Bos taurus GNG5 (Guanine nucleotide-binding protein G(I)/G(S)/G(O) subunit gamma-5)

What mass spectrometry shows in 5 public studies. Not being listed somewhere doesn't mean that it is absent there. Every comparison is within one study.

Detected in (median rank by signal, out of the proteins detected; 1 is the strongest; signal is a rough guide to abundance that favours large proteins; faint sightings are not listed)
testis	rank 1800 of 4400 (1 study)
anterior pituitary	rank 2100 of 3800 (1 study)

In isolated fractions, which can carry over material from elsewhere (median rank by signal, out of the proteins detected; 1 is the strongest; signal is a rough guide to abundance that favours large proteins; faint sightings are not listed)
rod outer segments, membranes	rank 110 of 2900 (1 study)
uterine fluid, extracellular vesicles	rank 140 of 2100 (1 study)

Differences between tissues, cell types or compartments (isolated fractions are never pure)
outer cortex region 2 vs inner cortex, in insoluble fraction of lens cortex fiber cells from bovine lenses: 5.8-fold higher (n=4)